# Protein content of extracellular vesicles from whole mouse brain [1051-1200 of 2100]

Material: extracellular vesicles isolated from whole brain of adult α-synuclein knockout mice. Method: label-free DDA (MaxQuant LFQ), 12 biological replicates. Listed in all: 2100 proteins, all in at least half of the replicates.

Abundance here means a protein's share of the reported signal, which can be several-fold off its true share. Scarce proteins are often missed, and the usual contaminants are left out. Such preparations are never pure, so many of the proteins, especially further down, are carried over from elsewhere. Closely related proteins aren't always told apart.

| Gene name | Name | Share (ppm) | Annotated in |
| --- | --- | --- | --- |
| Hcn2 | Potassium/sodium hyperpolarization-activated cyclic nucleotide-gated channel 2 | 68 | cell membrane |
| Psmd12 | 26S proteasome non-ATPase regulatory subunit 12 | 68 |  |
| Actn1 | Alpha-actinin-1 | 68 | cytoplasm and cytoskeleton |
| Hars1 | Histidine--tRNA ligase, cytoplasmic | 68 | cytoplasm |
| Arl8b | ADP-ribosylation factor-like protein 8B | 68 | late endosome membrane and lysosome |
| Ppp1ca | Serine/threonine-protein phosphatase PP1-alpha catalytic subunit | 68 | cytoplasm and nucleus |
| C1qtnf4 | Complement C1q tumor necrosis factor-related protein 4 | 68 | secreted |
| Purb | Transcriptional regulator protein Pur-beta | 68 | nucleus |
| Ergic2 | Endoplasmic reticulum-Golgi intermediate compartment protein 2 | 68 | endoplasmic reticulum and Golgi |
| Ppp2r5d | Serine/threonine-protein phosphatase 2A 56 kDa regulatory subunit | 68 |  |
| Pcdh9 | Protocadherin 9 | 68 |  |
| Syt5 | Synaptotagmin-5 | 68 | cytoplasmic vesicle and secretory vesicle |
| Xpo1 | Exportin-1 | 68 | cytoplasm and nucleus |
| Sigmar1 | Sigma non-opioid intracellular receptor 1 | 67 | nucleus and cytoplasmic vesicle |
| Fah | Fumarylacetoacetase | 67 |  |
| Acat2 | Acetyl-CoA acetyltransferase, cytosolic | 67 | cytoplasm and cytosol |
| Aspa | Aspartoacylase | 66 | cytoplasm and nucleus |
| Hebp1 | Heme-binding protein 1 | 66 | cytoplasm |
| Serpina1d | Alpha-1-antitrypsin 1-4 | 66 | secreted |
| Kcna1 | Potassium voltage-gated channel subfamily A member 1 | 66 | cell membrane and cell projection |
| Cops5 | COP9 signalosome complex subunit 5 | 66 | cytoplasm and cytosol |
| Tceal5 | Transcription elongation factor A protein-like 5 | 66 | nucleus |
| Kctd16 | BTB/POZ domain-containing protein KCTD16 | 66 | presynaptic cell membrane and postsynaptic cell membrane |
| Psmd13 | 26S proteasome non-ATPase regulatory subunit 13 | 66 |  |
| Gatd3 | Glutamine amidotransferase-like class 1 domain-containing protein 3, mitochondrial | 66 | mitochondrion |
| Iglon5 | IgLON family member 5 | 66 | secreted |
| Nrn1 | Neuritin | 65 | cell membrane and synapse |
| Bcas1 | Breast carcinoma-amplified sequence 1 homolog | 65 | cytoplasm |
| Aco1 | Cytoplasmic aconitate hydratase | 65 | cytoplasm and cytosol |
| Pcbp2 | Poly(rC)-binding protein 2 | 65 | nucleus and cytoplasm |
| Idh1 | Isocitrate dehydrogenase [NADP] cytoplasmic | 65 | cytoplasm and cytosol |
| Cyria | CYFIP-related Rac1 interactor A | 65 | membrane |
| Ube2o | (E3-independent) E2 ubiquitin-conjugating enzyme UBE2O | 65 | cytoplasm and nucleus |
| Vcam1 | Vascular cell adhesion protein 1 | 65 | cell membrane and secreted |
| Fkbp4 | Peptidyl-prolyl cis-trans isomerase FKBP4 | 64 | cytoplasm and cytosol |
| Adk | Adenosine kinase | 64 | nucleus and cytoplasm |
| Atp5pd | ATP synthase peripheral stalk subunit d, mitochondrial | 64 | mitochondrion |
| Ndufa11 | NADH dehydrogenase [ubiquinone] 1 alpha subcomplex subunit 11 | 64 | mitochondrion |
| Elapor1 | Endosome/lysosome-associated apoptosis and autophagy regulator 1 | 64 | cell membrane and late endosome membrane |
| Poglut1 | Protein O-glucosyltransferase 1 | 64 | endoplasmic reticulum |
| Scg2 | Secretogranin-2 | 64 | secreted |
| Tmem33 | Transmembrane protein 33 | 64 | endoplasmic reticulum and melanosome |
| Prrt3 | Proline-rich transmembrane protein 3 | 63 | membrane |
| Psmd1 | 26S proteasome non-ATPase regulatory subunit 1 | 63 |  |
| Ap1g1 | AP-1 complex subunit gamma-1 | 63 | Golgi and cytoplasmic vesicle |
| Set | Protein SET | 63 | cytoplasm and cytosol |
| Ndufs5 | NADH dehydrogenase [ubiquinone] iron-sulfur protein 5 | 63 | mitochondrion |
| Ptk2b | Protein-tyrosine kinase 2-beta | 63 | cytoplasm and perinuclear region |
| Gsr | Glutathione reductase, mitochondrial | 63 | mitochondrion and cytoplasm |
| Gps1 | COP9 signalosome complex subunit 1 | 63 | cytoplasm and nucleus |
| Arf6 | ADP-ribosylation factor 6 | 63 | cytoplasm and cytosol |
| Sec11c | Signal peptidase complex catalytic subunit SEC11C | 62 | endoplasmic reticulum |
| Pacs1 | Phosphofurin acidic cluster sorting protein 1 | 62 | Golgi |
| Hspa1a/Hspa1b | Heat shock 70 kDa protein 1A | 62 | cytoplasm and nucleus |
| Bcat1 | Branched-chain-amino-acid aminotransferase, cytosolic | 62 | cytoplasm |
| Adss2 | Adenylosuccinate synthetase isozyme 2 | 62 | cytoplasm and mitochondrion |
| Mtco1 | Cytochrome c oxidase subunit 1 | 62 | mitochondrion |
| Clic4 | Chloride intracellular channel protein 4 | 62 | cytoplasm and cytoskeleton |
| D430041D05Rik | RIKEN cDNA D430041D05 gene | 62 |  |
| Rad23b | UV excision repair protein RAD23 homolog B | 61 | nucleus and cytoplasm |
| Setd7 | Histone-lysine N-methyltransferase SETD7 | 61 | nucleus and chromosome |
| Wdr37 | WD repeat-containing protein 37 | 61 | cytoplasm and nucleus |
| Ccny | Cyclin-Y | 61 | cell membrane |
| Inpp1 | Inositol polyphosphate 1-phosphatase | 61 |  |
| Abr | Active breakpoint cluster region-related protein | 61 | cell projection and dendritic spine |
| Ube2l3 | Ubiquitin-conjugating enzyme E2 L3 | 61 | nucleus and cytoplasm |
| Pdpk1 | 3-phosphoinositide-dependent protein kinase 1 | 61 | cytoplasm and nucleus |
| Fabp1 | Fatty acid-binding protein, liver | 61 | cytoplasm |
| Btbd17 | BTB/POZ domain-containing protein 17 | 61 | secreted |
| Naxe | NAD(P)H-hydrate epimerase | 60 | mitochondrion and secreted |
| Cds1 | Phosphatidate cytidylyltransferase 1 | 60 | endoplasmic reticulum |
| Grk2/Grk3 | Beta-adrenergic receptor kinase 1 | 60 | cytoplasm and cell membrane |
| Septin2 | Septin-2 | 60 | cytoplasm and cytoskeleton |
| Rgs17 | Regulator of G-protein signaling 17 | 60 | membrane and synapse |
| Cacybp | Calcyclin-binding protein | 60 | nucleus and cytoplasm |
| Clta | Clathrin light chain A | 60 | cytoplasmic vesicle membrane and membrane |
| Arpc5l | Actin-related protein 2/3 complex subunit 5-like protein | 60 | cytoplasm and cytoskeleton |
| Scn4b | Sodium channel regulatory subunit beta-4 | 59 | cell membrane |
| Pgam2 | Phosphoglycerate mutase 2 | 59 |  |
| Add1 | Alpha-adducin | 59 | cytoplasm and cytoskeleton |
| Aplp1 | Amyloid beta precursor like protein 1 | 59 | cell membrane and cytoplasm |
| Tmem50b | Transmembrane protein 50B | 58 | endoplasmic reticulum and Golgi |
| Crk | Adapter molecule crk | 58 | cytoplasm and cell membrane |
| Emb | Embigin | 58 | cell membrane and synapse |
| Naxd | ATP-dependent (S)-NAD(P)H-hydrate dehydratase | 58 | mitochondrion |
| Ap1m1 | AP-1 complex subunit mu-1 | 58 | Golgi and cytoplasmic vesicle |
| Rheb | GTP-binding protein Rheb | 58 | endomembrane system and lysosome |
| Pacsin2 | Protein kinase C and casein kinase substrate in neurons protein 2 | 58 | cytoplasm and cytoskeleton |
| Cldnd1 | Claudin domain-containing protein 1 | 58 | cell junction and tight junction |
| Gmps | GMP synthase [glutamine-hydrolyzing] | 58 | cytoplasm and cytosol |
| Dctn3 | Dynactin subunit 3 | 58 | cytoplasm and cytoskeleton |
| Mapre1 | Microtubule-associated protein RP/EB family member 1 | 57 | cytoplasm and cytoskeleton |
| Fam171a2 | Protein FAM171A2 | 57 | membrane |
| Sdf4 | 45 kDa calcium-binding protein | 57 | Golgi |
| Smpd3 | Sphingomyelin phosphodiesterase 3 | 57 | Golgi and cell membrane |
| Hagh | Hydroxyacylglutathione hydrolase, mitochondrial | 57 | mitochondrion and cytoplasm |
| Cox5b | Cytochrome c oxidase subunit 5B, mitochondrial | 57 | mitochondrion |
| Arf4 | ADP-ribosylation factor 4 | 57 | Golgi and membrane |
| Hspa2 | Heat shock-related 70 kDa protein 2 | 57 | cytoplasm and cytoskeleton |
| Yes1 | Tyrosine-protein kinase Yes | 56 | cell membrane and cytoplasm |
| Hspa13 | Heat shock 70 kDa protein 13 | 56 | microsome and endoplasmic reticulum |
| Chmp6 | Charged multivesicular body protein 6 | 56 | endomembrane system and endosome membrane |
| Kiaa1549 | UPF0606 protein KIAA1549 | 56 | membrane and cell projection |
| Prdx3 | Thioredoxin-dependent peroxide reductase, mitochondrial | 56 | mitochondrion and cytoplasm |
| Plcl2 | Inactive phospholipase C-like protein 2 | 56 | cytoplasm |
| Capns1 | Calpain small subunit 1 | 56 | cytoplasm and cell membrane |
| Epm2aip1 | EPM2A-interacting protein 1 | 56 | endoplasmic reticulum |
| Kcnd3 | A-type voltage-gated potassium channel KCND3 | 55 | cell membrane and sarcolemma |
| Fdps | Farnesyl pyrophosphate synthase | 55 | cytoplasm |
| Nedd8 | Ubiquitin-like protein NEDD8 | 55 | nucleus |
| Rab5b | Ras-related protein Rab-5B | 55 | cell membrane and early endosome membrane |
| Grid1 | Glutamate receptor ionotropic, delta-1 | 55 | postsynaptic cell membrane |
| Tollip | Toll-interacting protein | 55 | cytoplasm and endosome |
| Ppfia3 | Liprin-alpha-3 | 55 | cytoplasm and cytoplasmic vesicle |
| Ckap5 | Cytoskeleton-associated protein 5 | 55 | cytoplasm and cytoskeleton |
| Fabp7 | Fatty acid-binding protein, brain | 55 | cytoplasm |
| Ap3m2 | AP-3 complex subunit mu-2 | 55 | Golgi and cytoplasmic vesicle membrane |
| Robo2 | Roundabout homolog 2 | 54 | membrane |
| Impact | Protein IMPACT | 54 | cytoplasm |
| Fam171b | Protein FAM171B | 54 | cytoplasmic granule and membrane |
| Cltb | Clathrin light chain B | 54 | cytoplasmic vesicle membrane and membrane |
| Slc2a1 | Solute carrier family 2, facilitated glucose transporter member 1 | 54 | cell membrane and photoreceptor inner segment |
| Sult4a1 | Sulfotransferase 4A1 | 54 | cytoplasm |
| Ogdhl | 2-oxoglutarate dehydrogenase-like, mitochondrial | 54 |  |
| Twf2 | Twinfilin-2 | 54 | cytoplasm and cytoskeleton |
| Psmb3 | Proteasome subunit beta type-3 | 53 | cytoplasm and nucleus |
| Ptprj | Receptor-type tyrosine-protein phosphatase eta | 53 | cell membrane and cell projection |
| Eif4h | Eukaryotic translation initiation factor 4H | 53 | cytoplasm and perinuclear region |
| Akap7 | A-kinase anchor protein 7 isoform alpha | 53 | lateral cell membrane |
| Plxnc1 | Plexin-C1 | 53 | membrane |
| Baiap2 | BAR/IMD domain-containing adapter protein 2 | 53 | cytoplasm and membrane |
| Sugt1 | Protein SGT1 homolog | 53 | cytoplasm and nucleus |
| Dlg3 | Disks large homolog 3 | 53 |  |
| Gdpd1 | Lysophospholipase D GDPD1 | 53 | cytoplasm and membrane |
| C1qbp | Complement component 1 Q subcomponent-binding protein, mitochondrial | 53 | mitochondrion and nucleus |
| Snx1 | Sorting nexin-1 | 53 | endosome membrane and Golgi |
| Atp9a | Probable phospholipid-transporting ATPase IIA | 53 | early endosome membrane and recycling endosome membrane |
| Atxn10 | Ataxin-10 | 53 | cytoplasm and perinuclear region |
| Aldob | Fructose-bisphosphate aldolase B | 53 | cytoplasm and cytosol |
| Kiaa0319l | Dyslexia-associated protein KIAA0319-like protein | 52 | cytoplasmic granule membrane and Golgi |
| Clec2l | C-type lectin domain family 2 member L | 52 | membrane |
| Auh | Methylglutaconyl-CoA hydratase, mitochondrial | 52 | mitochondrion |
| Usp7 | Ubiquitin carboxyl-terminal hydrolase 7 | 52 | nucleus and cytoplasm |
| Akr1b10 | aldose reductase | 52 |  |
| Crtac1 | Cartilage acidic protein 1 | 52 | secreted and extracellular space |
| Atrn | Attractin | 51 | cell membrane |
| Sec61a1 | Protein transport protein Sec61 subunit alpha isoform 1 | 51 | endoplasmic reticulum |
| Epha7 | Ephrin type-A receptor 7 | 51 | cell membrane |
| Tpm1 | Tropomyosin 1, alpha | 51 |  |
| Pcdh7 | Protocadherin 7 | 51 |  |